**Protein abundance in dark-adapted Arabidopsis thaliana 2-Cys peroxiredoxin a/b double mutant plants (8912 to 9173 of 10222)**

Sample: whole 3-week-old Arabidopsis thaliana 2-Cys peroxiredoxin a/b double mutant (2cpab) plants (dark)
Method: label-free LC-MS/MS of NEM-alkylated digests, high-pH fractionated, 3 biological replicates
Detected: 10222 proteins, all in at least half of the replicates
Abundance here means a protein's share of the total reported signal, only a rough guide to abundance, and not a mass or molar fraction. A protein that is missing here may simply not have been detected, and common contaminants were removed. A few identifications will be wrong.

8912. ICMEL1 – Probable isoprenylcysteine alpha-carbonyl methylesterase ICMEL1 | 2.7 ppm
8913. KNAT5 – Homeobox protein knotted-1-like 5 | 2.7 ppm
8914. At3g58960 – Putative F-box protein At3g58960 | 2.6 ppm
8915. At1g09480 – NAD(P)-binding Rossmann-fold superfamily protein | 2.6 ppm
8916. At3g58690 – Protein kinase superfamily protein | 2.6 ppm
8917. MPI7.7 – Microfibril-associated protein-like | 2.6 ppm
8918. EXLA2 – Expansin-like A2 | 2.6 ppm
8919. At5g05160 – Probable leucine-rich repeat receptor-like protein kinase At5g05160 | 2.6 ppm
8920. GATA1 – GATA transcription factor 1 | 2.6 ppm
8921. BLJ – C2H2-like zinc finger protein | 2.6 ppm
8922. ZHD10 – Zinc-finger homeodomain protein 10 | 2.6 ppm
8923. AHK3 – Histidine kinase 3 | 2.6 ppm
8924. UGT73C6 – UDP-glycosyltransferase 73C6 | 2.6 ppm
8925. T1B9.14 – Endoplasmic reticulum transmembrane protein | 2.6 ppm
8926. PLT5 – Polyol transporter 5 | 2.6 ppm
8927. At2g34530 – Transmembrane protein | 2.6 ppm
8928. BAG2 – BAG family molecular chaperone regulator 2 | 2.6 ppm
8929. CYP71B11 – Cytochrome P450 71B11 | 2.6 ppm
8930. At5g66950 – Emb|CAB16785.1 | 2.6 ppm
8931. HAP8 – Hapless 8 | 2.6 ppm
8932. TBL23 – Protein trichome birefringence-like 23 | 2.6 ppm
8933. AT3G49000 – DNA-directed RNA polymerase III subunit RPC3 | 2.6 ppm
8934. At2g45720 – ARM repeat superfamily protein | 2.6 ppm
8935. PRP2 – Proline-rich protein 2 | 2.6 ppm
8936. At5g54710 – Ankyrin repeat family protein | 2.6 ppm
8937. At1g55880 – Pyridoxal-5'-phosphate-dependent enzyme family protein | 2.6 ppm
8938. At5g58990 – 28S ribosomal S34 protein | 2.6 ppm
8939. At1g55340 – At1g55340 | 2.6 ppm
8940. T5P19_60 – Uncharacterized protein T5P19_60 | 2.6 ppm
8941. At5g25080 – Nuclear nucleic acid-binding protein C1D | 2.6 ppm
8942. AT1G12330 – Cyclin-dependent kinase-like protein | 2.6 ppm
8943. FEI1 – LRR receptor-like serine/threonine-protein kinase FEI 1 | 2.6 ppm
8944. MJB24.8 – At5g57270 | 2.6 ppm
8945. GALT5 – Hydroxyproline O-galactosyltransferase GALT5 | 2.6 ppm
8946. At4g24290 – MACPF domain-containing protein At4g24290 | 2.6 ppm
8947. REN1 – Rho GTPase-activating protein REN1 | 2.6 ppm
8948. AT1G06240 – Uncharacterized protein At1g06240 | 2.6 ppm
8949. LECRKS2 – Receptor like protein kinase S.2 | 2.5 ppm
8950. AT3G22530 – Heat shock protein | 2.5 ppm
8951. At5g18460 – At5g18460 | 2.5 ppm
8952. CDKB1-2 – Cyclin-dependent kinase B1-2 | 2.5 ppm
8953. CytHPPK/DHPS – Folate synthesis bifunctional protein | 2.5 ppm
8954. F9F8.20 – PLAC8 family protein | 2.5 ppm
8955. PEARLI – Phospholipase-like protein (PEARLI 4) family protein | 2.5 ppm
8956. NTAQ1 – Protein N-terminal glutamine amidohydrolase | 2.5 ppm
8957. NRT2.7 – High affinity nitrate transporter 2.7 | 2.5 ppm
8958. O3L6 – Protein OXIDATIVE STRESS 3 LIKE 6 | 2.5 ppm
8959. MTERF9 – Mitochondrial transcription termination factor family protein | 2.5 ppm
8960. AT5G50860 – Cyclin-dependent protein kinase-like | 2.5 ppm
8961. F6H11.40 – Protein arginine N-methyltransferase 2 | 2.5 ppm
8962. At4g30100 – P-loop containing nucleoside triphosphate hydrolases superfamily protein | 2.5 ppm
8963. WDR5A – COMPASS-like H3K4 histone methylase component WDR5A | 2.5 ppm
8964. MSD23.3 – Phosphatidylinositol-glycan biosynthesis class X-like protein | 2.5 ppm
8965. At3g28540 – AAA-ATPase At3g28540 | 2.5 ppm
8966. GH3.4 – Indole-3-acetic acid-amido synthetase GH3.4 | 2.5 ppm
8967. PKS2 – Protein PHYTOCHROME KINASE SUBSTRATE 2 | 2.5 ppm
8968. ARF7 – Auxin response factor 7 | 2.5 ppm
8969. MRO11.11 – At5g23850 | 2.5 ppm
8970. At1g03960 – Calcium-binding EF hand family protein | 2.5 ppm
8971. AIP1-1 – Actin-interacting protein 1-1 | 2.5 ppm
8972. CUL3B – Cullin-3B | 2.5 ppm
8973. CYSB – Cysteine proteinase inhibitor | 2.5 ppm
8974. At4g16765 – 2-oxoglutarate (2OG) and Fe(II)-dependent oxygenase superfamily protein | 2.5 ppm
8975. At1g61360 – G-type lectin S-receptor-like serine/threonine-protein kinase At1g61360 | 2.5 ppm
8976. IYO – Transcriptional elongation regulator MINIYO | 2.5 ppm
8977. AFB2 – Protein AUXIN SIGNALING F-BOX 2 | 2.5 ppm
8978. At2g45750 – Probable methyltransferase PMT16 | 2.5 ppm
8979. CXE16 – Probable carboxylesterase 16 | 2.5 ppm
8980. HAC1 – histone acetyltransferase | 2.5 ppm
8981. At2g29310 – NAD(P)-binding Rossmann-fold superfamily protein | 2.5 ppm
8982. At5g20870 – glucan endo-1,3-beta-D-glucosidase | 2.5 ppm
8983. HIPP09 – Heavy metal transport/detoxification superfamily protein | 2.5 ppm
8984. CIPK10 – CBL-interacting serine/threonine-protein kinase 10 | 2.5 ppm
8985. At1g78230 – Outer arm dynein light chain 1 protein | 2.5 ppm
8986. HAM1 – Histone acetyltransferase of the MYST family 1 | 2.5 ppm
8987. IGMT2 – O-methyltransferase family protein | 2.5 ppm
8988. NTH1 – Endonuclease III homolog 1, chloroplastic | 2.5 ppm
8989. TIM13 – Mitochondrial import inner membrane translocase subunit TIM13 | 2.5 ppm
8990. TAF9 – Transcription initiation factor TFIID subunit 9 | 2.5 ppm
8991. At3g20350 – Actin cytoskeleton-regulatory complex pan-like protein | 2.5 ppm
8992. GFAT1 – Glutamine--fructose-6-phosphate aminotransferase [isomerizing] 1 | 2.5 ppm
8993. At3g48540 – Cytidine/deoxycytidylate deaminase family protein | 2.5 ppm
8994. At2g19410 – U-box domain-containing protein kinase family protein | 2.5 ppm
8995. CYP89A9 – Cytochrome P450 89A9 | 2.5 ppm
8996. MPK20 – mitogen-activated protein kinase | 2.5 ppm
8997. ARR1 – Two-component response regulator ARR1 | 2.5 ppm
8998. At2g43780 – At2g43780/F18O19.11 | 2.5 ppm
8999. CBC1 – Protein kinase superfamily protein | 2.4 ppm
9000. SULTR3;3 – Probable sulfate transporter 3.3 | 2.4 ppm
9001. ARC3 – Protein ACCUMULATION AND REPLICATION OF CHLOROPLASTS 3, chloroplastic | 2.4 ppm
9002. JAL20 – Jacalin-related lectin 20 | 2.4 ppm
9003. At2g25530 – AFG1-like ATPase family protein | 2.4 ppm
9004. LOG2 – E3 ubiquitin-protein ligase | 2.4 ppm
9005. ARL2 – ADP-ribosylation factor-like protein 2 | 2.4 ppm
9006. At2g46220 – At2g46220/T3F17.13 | 2.4 ppm
9007. At5g07940 – Dentin sialophosphoprotein-like protein | 2.4 ppm
9008. AME3 – Protein kinase superfamily protein | 2.4 ppm
9009. At3g01130 – ATP synthase E chain | 2.4 ppm
9010. CRK9 – Putative cysteine-rich receptor-like protein kinase 9 | 2.4 ppm
9011. At1g22280 – Probable protein phosphatase 2C 9 | 2.4 ppm
9012. AT4G17085 – Membrane lipoprotein | 2.4 ppm
9013. At1g09920 – Expressed protein | 2.4 ppm
9014. GCT – Mediator of RNA polymerase II transcription subunit 13 | 2.4 ppm
9015. At1g08900 – Major facilitator superfamily protein | 2.4 ppm
9016. SUVH3 – Histone-lysine N-methyltransferase, H3 lysine-9 specific SUVH3 | 2.4 ppm
9017. MUK11.3 – At5g04750 | 2.4 ppm
9018. ATHB-12 – Homeobox-leucine zipper protein ATHB-12 | 2.4 ppm
9019. MOL1 – Leucine-rich repeat receptor-like protein kinase | 2.4 ppm
9020. At2g18520 – Pentatricopeptide repeat-containing protein At2g18520, mitochondrial | 2.4 ppm
9021. PIN7 – Auxin efflux carrier component | 2.4 ppm
9022. F13G24.170 – Dentin sialophosphoprotein-like protein | 2.4 ppm
9023. TOP1B – DNA topoisomerase 1 beta | 2.4 ppm
9024. POT7 – Potassium transporter 7 | 2.4 ppm
9025. PIR1 – RING/U-box superfamily protein | 2.4 ppm
9026. ASF1B – Histone chaperone ASF1B | 2.4 ppm
9027. At1g49520 – At1g49520 | 2.4 ppm
9028. At5g39900 – Translation factor GUF1 homolog, mitochondrial | 2.4 ppm
9029. ARAC10 – Rac-like GTP-binding protein ARAC10 | 2.4 ppm
9030. CEPR2 – Receptor protein-tyrosine kinase CEPR2 | 2.4 ppm
9031. MXK3.5 – Programmed cell death 2 C-terminal domain-containing protein | 2.4 ppm
9032. CAP-D2 – Condensin-1 complex subunit CAP-D2 | 2.4 ppm
9033. At2g28930 – Protein kinase 1B | 2.4 ppm
9034. Peroxin-1 – Peroxisomal ATPase PEX1 | 2.4 ppm
9035. CPL2 – protein-serine/threonine phosphatase | 2.4 ppm
9036. AT5G19130 – GPI transamidase component family protein / Gaa1-like family protein | 2.4 ppm
9037. AMSH1 – AMSH-like ubiquitin thioesterase 1 | 2.4 ppm
9038. F5K20_250 – Aldehyde oxidase GLOX | 2.4 ppm
9039. NEMP_B – Transmembrane protein (DUF2215) | 2.4 ppm
9040. At3g57980 – DNA-binding bromodomain-containing protein | 2.4 ppm
9041. CCR4F – DNAse I-like superfamily protein | 2.4 ppm
9042. AT1G14340 – RNA-binding (RRM/RBD/RNP motifs) family protein | 2.4 ppm
9043. AT4G28450 – DDB1- and CUL4-associated factor 13 | 2.4 ppm
9044. At1g71850 – F14O23.23 protein | 2.4 ppm
9045. At1g12500 – Probable sugar phosphate/phosphate translocator At1g12500 | 2.4 ppm
9046. At5g16940/F2K13_90 – Carbon-sulfur lyase | 2.4 ppm
9047. GONST3 – GDP-mannose transporter GONST3 | 2.4 ppm
9048. MYH19.13 – FAD/NAD(P)-binding oxidoreductase family protein | 2.4 ppm
9049. AT1G01180 – S-adenosyl-L-methionine-dependent methyltransferases superfamily protein | 2.4 ppm
9050. RABA4C – Ras-related protein RABA4c | 2.4 ppm
9051. SD18 – Receptor-like serine/threonine-protein kinase SD1-8 | 2.4 ppm
9052. HSFA5 – Heat stress transcription factor A-5 | 2.4 ppm
9053. ANTR1 – Sodium-dependent phosphate transport protein 1, chloroplastic | 2.4 ppm
9054. At4g09630 – Transmembrane protein (DUF616) | 2.3 ppm
9055. CYCU1-1 – Cyclin-U1-1 | 2.3 ppm
9056. TDT – Tonoplast dicarboxylate transporter | 2.3 ppm
9057. At4g01590 – DNA-directed RNA polymerase III subunit | 2.3 ppm
9058. At1g33270 – Patatin | 2.3 ppm
9059. At5g65205 – AT5g10050/T31P16_40 | 2.3 ppm
9060. AAPT2 – Choline/ethanolaminephosphotransferase 2 | 2.3 ppm
9061. AT1G66180 – Eukaryotic aspartyl protease family protein | 2.3 ppm
9062. At1g63730 – Disease resistance protein (TIR-NBS-LRR class) family | 2.3 ppm
9063. AT1G53040.1 – Putative tRNA (Met) cytidine acetyltransferase | 2.3 ppm
9064. At5g51000 – Putative F-box protein At5g51000 | 2.3 ppm
9065. LAZ5 – Disease resistance protein LAZ5 | 2.3 ppm
9066. AT1G17410 – nucleoside-diphosphate kinase | 2.3 ppm
9067. ALA3 – Phospholipid-transporting ATPase 3 | 2.3 ppm
9068. At5g19240 – Uncharacterized GPI-anchored protein At5g19240 | 2.3 ppm
9069. CHR27 – Helicase-like transcription factor CHR27 | 2.3 ppm
9070. EDA2 – Probable serine protease EDA2 | 2.3 ppm
9071. RKF3 – Probable LRR receptor-like serine/threonine-protein kinase RKF3 | 2.3 ppm
9072. PAT07 – Probable protein S-acyltransferase 7 | 2.3 ppm
9073. ULI3 – Cysteine/Histidine-rich C1 domain family protein | 2.3 ppm
9074. DXPS1 – 1-deoxy-D-xylulose-5-phosphate synthase | 2.3 ppm
9075. HHO3 – Myb-like transcription factor family protein | 2.3 ppm
9076. CAF1J – poly(A)-specific ribonuclease | 2.3 ppm
9077. CUT1 – 3-ketoacyl-CoA synthase 6 | 2.3 ppm
9078. CST – Protein kinase superfamily protein | 2.3 ppm
9079. SDG14 – SET domain protein 14 | 2.3 ppm
9080. SEH1 – Protein SEH1 | 2.3 ppm
9081. TT9 – Protein TRANSPARENT TESTA 9 | 2.3 ppm
9082. At3g26510 – AT3G26510 protein | 2.3 ppm
9083. ARP9 – Actin-related protein 9 | 2.3 ppm
9084. INVH – Probable alkaline/neutral invertase A, chloroplastic | 2.3 ppm
9085. At2g44820 – Axoneme-associated protein MST101(2) protein | 2.3 ppm
9086. PRORP3 – Proteinaceous RNase P 3 | 2.3 ppm
9087. At3g60110 – AT3g60110/T2O9_90 | 2.3 ppm
9088. At2g32040 – Major facilitator superfamily protein | 2.3 ppm
9089. PBL31 – non-specific serine/threonine protein kinase | 2.3 ppm
9090. 4CL2 – 4-coumarate--CoA ligase 2 | 2.3 ppm
9091. AT1G25375 – Metallo-hydrolase/oxidoreductase superfamily protein | 2.3 ppm
9092. AT3G20170 – ARM repeat superfamily protein | 2.3 ppm
9093. MES8 – Methylesterase 8 | 2.3 ppm
9094. At5g13590 – Protein kinase domain-containing protein | 2.3 ppm
9095. EMB2771 – E3 ubiquitin ligase | 2.3 ppm
9096. TBL35 – Protein trichome birefringence-like 35 | 2.3 ppm
9097. NRPE7 – DNA-directed RNA polymerase V subunit 7 | 2.3 ppm
9098. F7A19.6 – Beta-hexosaminidase (DUF1336) | 2.3 ppm
9099. At2g46320 – Mitochondrial substrate carrier family protein | 2.3 ppm
9100. At1g77370 – Glutaredoxin family protein | 2.3 ppm
9101. MTE17.24 – Kinesin-like protein | 2.3 ppm
9102. RLM1B – Disease resistance protein RML1B | 2.3 ppm
9103. At1g16320 – At1g16320/F3O9_12 | 2.3 ppm
9104. GSTT3 – Glutathione S-transferase T3 | 2.3 ppm
9105. At1g11630 – Pentatricopeptide repeat-containing protein At1g11630, mitochondrial | 2.3 ppm
9106. CLH2 – Chlorophyllase-2 | 2.3 ppm
9107. DYRKP-1 – AT3g17750/MIG5_4 | 2.3 ppm
9108. CYP82C3 – Cytochrome P450 82C3 | 2.3 ppm
9109. DJA4 – At3g17830 | 2.3 ppm
9110. F9L11.1 – Location of EST 206I21T7, gb | 2.3 ppm
9111. AVT6A – Amino acid transporter AVT6A | 2.3 ppm
9112. At1g67325 – Ran BP2/NZF zinc finger-like superfamily protein | 2.3 ppm
9113. ATJ8 – Chaperone protein dnaJ 8, chloroplastic | 2.2 ppm
9114. POLGAMMA2 – Polymerase gamma 2 | 2.2 ppm
9115. FAR1 – Fatty acyl-CoA reductase 1 | 2.2 ppm
9116. At1g73750 – Alpha/beta hydrolase family protein | 2.2 ppm
9117. POLGAMMA1 – Polymerase gamma 1 | 2.2 ppm
9118. At1g67590 – Remorin family protein | 2.2 ppm
9119. MQM1.22 – Smr (Small MutS Related) domain-containing protein | 2.2 ppm
9120. At3g20670 – Probable histone H2A.2 | 2.2 ppm
9121. At5g50180 – At5g50180 | 2.2 ppm
9122. At3g15770 – AT3G15770 protein | 2.2 ppm
9123. At5g06050 – Probable methyltransferase PMT12 | 2.2 ppm
9124. SAC5 – Phosphoinositide phosphatase SAC5 | 2.2 ppm
9125. A_IG005I10.3 – Double-stranded RNA-binding domain (DsRBD)-containing protein | 2.2 ppm
9126. 5MAT – Malonyl-CoA:anthocyanidin 5-O-glucoside-6''-O-malonyltransferase | 2.2 ppm
9127. WPP2 – WPP domain-containing protein 2 | 2.2 ppm
9128. PPC6-1 – Probable protein phosphatase 2C 33 | 2.2 ppm
9129. POT8 – Potassium transporter 8 | 2.2 ppm
9130. PRS2 – Ribose-phosphate pyrophosphokinase 2, chloroplastic | 2.2 ppm
9131. CW7 – CW7 | 2.2 ppm
9132. At3g61500 – BPS1-like protein | 2.2 ppm
9133. MTERF11 – At3g18870 | 2.2 ppm
9134. RPS19B – Small ribosomal subunit protein eS19y | 2.2 ppm
9135. F24I3.150 – Glutaredoxin family protein | 2.2 ppm
9136. At1g71240 – Chromosome-partitioning protein, putative (DUF639) | 2.2 ppm
9137. At2g25610 – ATPase, F0/V0 complex, subunit C protein | 2.2 ppm
9138. TOR1L4 – TORTIFOLIA1-like protein 4 | 2.2 ppm
9139. ZFP8 – Zinc finger protein 8 | 2.2 ppm
9140. KINESIN-12B – Kinesin-like protein | 2.2 ppm
9141. PUMP3 – Mitochondrial uncoupling protein 3 | 2.2 ppm
9142. ALG9 – Alpha-1,2-mannosyltransferase ALG9 | 2.2 ppm
9143. At1g76660 – Hydroxyproline-rich glycoprotein family protein | 2.2 ppm
9144. At1g20410 – tRNA pseudouridine(55) synthase | 2.2 ppm
9145. MNF13.13 – Bromodomain testis-specific protein | 2.2 ppm
9146. RPL37B – Large ribosomal subunit protein eL37y | 2.2 ppm
9147. At3g14075 – AT3g14070/MAG2_2 | 2.2 ppm
9148. MPK2 – Mitogen-activated protein kinase 2 | 2.2 ppm
9149. TCP17 – Transcription factor TCP17 | 2.2 ppm
9150. SBT3.3 – Subtilisin-like protease SBT3.3 | 2.2 ppm
9151. PBL8 – Probable serine/threonine-protein kinase PBL8 | 2.2 ppm
9152. CYCT1-4 – Cyclin-T1-4 | 2.2 ppm
9153. PIRL1 – Plant intracellular Ras-group-related LRR protein 1 | 2.2 ppm
9154. MAN5 – Mannan endo-1,4-beta-mannosidase 5 | 2.1 ppm
9155. ATTIM21L-2 – At3g56430 | 2.1 ppm
9156. At2g25620 – Probable protein phosphatase 2C 22 | 2.1 ppm
9157. PAPP2C – Phytochrome-associated protein phosphatase type 2C | 2.1 ppm
9158. AT3G60300 – RING finger family protein | 2.1 ppm
9159. MCA1 – Protein MID1-COMPLEMENTING ACTIVITY 1 | 2.1 ppm
9160. NRPB6A – DNA-directed RNA polymerases II, IV and V subunit 6A | 2.1 ppm
9161. MUA22.14 – Nucleic acid binding / zinc ion binding protein | 2.1 ppm
9162. SOK2 – UPSTREAM OF FLC protein (DUF966) | 2.1 ppm
9163. At1g11320 – GDSL esterase/lipase | 2.1 ppm
9164. HSFA6b – Heat stress transcription factor A-6b | 2.1 ppm
9165. CRK1 – CDPK-related kinase 1 | 2.1 ppm
9166. AT5G48650 – Nuclear transport factor 2 (NTF2) family protein with RNA binding (RRM-RBD-RNP motifs) domain-containing protein | 2.1 ppm
9167. At1g47310 – At1g47310 | 2.1 ppm
9168. PDLP7 – Plasmodesmata-located protein 7 | 2.1 ppm
9169. At2g36430 – Transmembrane protein, putative (DUF247) | 2.1 ppm
9170. At5g62550 – Microtubule-associated futsch-like protein | 2.1 ppm
9171. PIP5K5 – Phosphatidylinositol 4-phosphate 5-kinase 5 | 2.1 ppm
9172. TBL40 – Protein trichome birefringence-like 40 | 2.1 ppm
9173. At1g53345 – DHHA1 domain protein | 2.1 ppm